Aedes aegypti AAEL014959-PA (AaeL_AAEL014959)

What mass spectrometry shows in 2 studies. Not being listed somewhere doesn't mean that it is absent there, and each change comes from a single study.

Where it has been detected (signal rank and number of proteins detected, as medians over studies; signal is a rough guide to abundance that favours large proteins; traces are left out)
Aag-2 cells — no. 320 of 1400 (1 study)
Aag-2 cells (Aedes aegypti with Chikungunya virus) — no. 340 of 1300 (1 study)
midgut — no. 570 of 2900 (1 study)